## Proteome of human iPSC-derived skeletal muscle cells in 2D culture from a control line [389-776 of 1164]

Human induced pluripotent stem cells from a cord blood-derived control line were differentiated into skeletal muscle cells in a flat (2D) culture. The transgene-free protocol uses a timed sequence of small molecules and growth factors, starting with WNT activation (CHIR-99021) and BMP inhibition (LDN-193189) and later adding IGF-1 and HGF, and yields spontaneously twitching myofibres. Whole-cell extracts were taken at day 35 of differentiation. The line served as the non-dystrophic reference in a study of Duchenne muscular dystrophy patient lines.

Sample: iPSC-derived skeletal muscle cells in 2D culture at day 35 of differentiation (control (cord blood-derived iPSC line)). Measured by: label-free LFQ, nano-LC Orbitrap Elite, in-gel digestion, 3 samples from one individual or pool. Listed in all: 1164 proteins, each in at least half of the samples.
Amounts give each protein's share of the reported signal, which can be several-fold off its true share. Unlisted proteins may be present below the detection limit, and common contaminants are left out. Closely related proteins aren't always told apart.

gene	amount (%)
CLIC1	0.045
RPL18	0.045
RBM8A	0.045
NAP1L1	0.044
TRA2A	0.044
RPS23	0.044
ADH5	0.043
HACD3	0.043
PSMB6	0.043
ALDH2	0.043
MDH1	0.043
RPL6	0.043
OLA1	0.043
EIF2S1	0.043
PSMA4	0.042
NAP1L4	0.042
TARDBP	0.042
FHL1	0.042
PSMC4	0.042
NACA	0.042
PSMD8	0.042
PPP1CA	0.042
PSAP	0.042
NUMA1	0.042
ALDOC	0.042
RCN2	0.042
STMN1	0.042
GDI2	0.041
ITGA4	0.041
P3H1	0.041
PSMA1	0.041
RAB2A	0.041
SFXN1	0.041
CYCS	0.041
RBP1	0.04
COL3A1	0.04
TXN	0.04
EIF4A2	0.04
ATP5MG	0.04
P4HA2	0.04
PLIN2	0.04
CBX1	0.04
RELA	0.039
NASP	0.039
SNRPE	0.039
PDHA1	0.039
SSRP1	0.039
CBX3	0.039
STIP1	0.039
RPL10	0.039
COL4A2	0.038
SNRPD2	0.038
SSB	0.038
APMAP	0.038
FBL	0.037
RALY	0.037
COL18A1	0.037
SDHA	0.037
SUB1	0.037
PLEC	0.037
ACAT1	0.037
PSMD2	0.037
CTNNB1	0.036
RPS6	0.036
SNU13	0.036
NIPSNAP1	0.036
PSMA6	0.036
ACO2	0.036
RTCB	0.036
SEPTIN9	0.036
AP2B1	0.036
RPS11	0.036
CSNK2B	0.035
HADHA	0.035
DNAJB11	0.035
ATP2A2	0.035
SF3B3	0.035
WDR1	0.035
GLG1	0.035
SLC25A24	0.035
HSD17B10	0.035
RPL32	0.035
SUPT16H	0.034
PSMD1	0.034
SLC25A5	0.034
PTK7	0.034
PTGFRN	0.034
ALDH18A1	0.034
PSMA3	0.034
PSMA7	0.034
SLC16A1	0.034
YWHAH	0.034
PAFAH1B3	0.034
UGDH	0.033
APEX1	0.033
AKAP12	0.033
MESD	0.033
ANXA7	0.033
PSMC5	0.033
MAGOH/MAGOHB	0.033
THBS1	0.032
HNRNPF	0.032
SNRPB/SNRPN	0.032
COPB2	0.032
GPC6	0.032
PSMC1	0.032
UQCRB	0.032
NDUFV1	0.032
MAP1LC3A/MAP1LC3B/MAP1LC3B2	0.031
XPO1	0.031
RPS19	0.031
DECR1	0.031
HDLBP	0.031
PYGB	0.031
PSMD11	0.031
P3H4	0.031
MTX2	0.031
TMEM43	0.031
RCC2	0.031
THRAP3	0.03
FUBP1	0.03
LAMP2	0.03
LAMC1	0.03
CD276	0.03
ETFB	0.03
FKBP9	0.03
ATP2B4	0.03
CNPY2	0.029
TXNL1	0.029
PLS3	0.029
CTNND1	0.029
PRMT1	0.029
NUCB1	0.029
STT3A	0.029
CAPNS1	0.029
PSMC3	0.029
DDX1	0.029
PLIN3	0.029
MATN4	0.029
PSMB5	0.028
ACLY	0.028
KRT18	0.028
PLOD2	0.028
KHSRP	0.028
PGRMC2	0.028
VAMP3	0.028
TECR	0.028
NARS1	0.028
PSMD13	0.028
CHCHD3	0.028
RALA	0.028
LRRC59	0.028
RPL23	0.027
CRTAP	0.027
PSMB1	0.027
COLGALT1	0.027
SAR1A	0.027
ANP32A	0.027
DNAJA1	0.027
OAT	0.027
SRP72	0.027
NDUFS3	0.027
UGGT1	0.027
PARK7	0.026
DAD1	0.026
LAMB1	0.026
SLC3A2	0.026
PSPC1	0.026
HSPA4	0.026
SCARB2	0.026
KLC1	0.026
ALCAM	0.026
PABPC4	0.026
ERO1A	0.026
PAFAH1B1	0.025
AK3	0.025
EDIL3	0.025
COPA	0.025
FTH1	0.025
RPL26/RPL26L1	0.025
COPS4	0.025
ATP1B1	0.025
SON	0.025
MYOF	0.025
GNAS	0.025
MXRA5	0.025
DDX5	0.025
P3H3	0.025
AKR1C2/AKR1C1	0.025
PDHB	0.024
COPS5	0.024
RRAS	0.024
SEC23A	0.024
TNPO1	0.024
PRXL2A	0.024
MANF	0.024
HMGB1	0.024
GSR	0.024
COPB1	0.024
PLOD3	0.024
CAMK2D/CAMK2B	0.024
DDX6	0.024
CSRP1	0.024
RPS24	0.024
EIF3I	0.024
NUDT21	0.024
VAPA	0.024
MLEC	0.024
SEC31A	0.023
U2AF2	0.023
FBN1	0.023
RNH1	0.023
SLC2A1	0.023
AK4	0.023
H1-10	0.023
VPS29	0.023
SRP14	0.023
AKR1A1	0.023
CDK1	0.023
NNT	0.023
CIRBP	0.023
TARS1	0.023
GNAI3	0.023
CD81	0.023
CYB5B	0.023
TFRC	0.023
ATP6V1A	0.023
DDB1	0.023
DYNLT1	0.022
ANGPTL4	0.022
SOD2	0.022
MVP	0.022
ASAH1	0.022
DHX15	0.022
ARPC3	0.022
PDIA5	0.022
DPYSL5	0.022
GSTM2	0.022
SLC16A3	0.022
SARS1	0.022
PRPF8	0.022
NUDC	0.022
DDX3X	0.022
GTF2I	0.021
ASPN	0.021
PSMD3	0.021
KIF5B	0.021
AIFM1	0.021
CPXM1	0.021
CAND1	0.021
NPEPPS	0.021
TM9SF3	0.021
RNPS1	0.021
ETFA	0.021
VPS35	0.021
HNRNPH2	0.021
MAT2A	0.021
PLXNB2	0.021
EIF3B	0.021
MYADM	0.021
PXDN	0.021
NOMO2/NOMO3/NOMO1	0.021
ANXA11	0.021
ACP1	0.021
DCTN1	0.021
QARS1	0.021
DHCR7	0.02
COLEC12	0.02
COPG1	0.02
IDH1	0.02
IPO7	0.02
PFKP	0.02
CSE1L	0.02
HK1	0.02
HM13	0.02
RECQL	0.02
STRAP	0.02
HMGB2	0.02
AK1	0.02
PSMD7	0.02
SEC11A	0.02
SRSF10	0.02
CAPZA2	0.02
IGF2R	0.02
FXR1	0.02
PSMB4	0.02
USP5	0.019
FLOT1	0.019
AP2A1	0.019
PSMC6	0.019
SNRNP70	0.019
COPE	0.019
AARS1	0.019
PSMD6	0.019
CPNE1	0.019
NCSTN	0.019
NDUFS1	0.019
SUCLG1	0.019
PDCD6IP	0.019
CALD1	0.019
FKBP4	0.019
EIF3F	0.019
GAP43	0.019
ZYX	0.019
NSF	0.019
SRSF9	0.019
SERPINE2	0.019
ME2	0.019
CASQ2	0.019
MFGE8	0.019
PRMT5	0.019
IPO5	0.019
ALDH7A1	0.019
GLIPR2	0.019
UBQLN2	0.019
KPNA3	0.019
DYNC1I2	0.018
GNAO1	0.018
THBS2	0.018
ELOB	0.018
EIF3A	0.018
OTUB1	0.018
AKR1B1	0.018
RBM4/RBM4B	0.018
HDGFL2	0.018
NDUFV2	0.018
MOGS	0.018
KARS1	0.018
TRAP1	0.018
ATAD3A	0.018
EIF3C/EIF3CL	0.018
NCALD	0.018
LRPPRC	0.018
SEC22B	0.018
CBX5	0.018
HSPH1	0.018
EIF3E	0.018
KCTD12	0.018
SF3A1	0.018
DHRS3	0.018
G6PD	0.017
SDHB	0.017
MRC2	0.017
FARSA	0.017
LMAN2	0.017
CTSC	0.017
PAFAH1B2	0.017
SLC25A1	0.017
CLIC4	0.017
CTSB	0.017
SCP2	0.017
USP14	0.017
EPHB2	0.017
EPRS1	0.017
ACIN1	0.017
OGDH	0.017
PSMB2	0.017
YARS1	0.017
ARCN1	0.017
CAT	0.017
TMPO	0.017
RARS1	0.017
CACYBP	0.017
DNAJC10	0.017
MAPRE1	0.017
SMU1	0.017
IARS1	0.016
RTRAF	0.016
SRSF5	0.016
ATIC	0.016
CSRP2	0.016
PPP2CA/PPP2CB	0.016
THY1	0.016
RCN3	0.016
CD47	0.016
GFPT1	0.016
GET3	0.016
LSS	0.016
CCAR2	0.016
FERMT2	0.016
BLVRB	0.016
RPL38	0.016
MT-CO2	0.016
AIMP2	0.016
EHD1	0.016
PSME1	0.016
TENM3	0.016
PPA1	0.016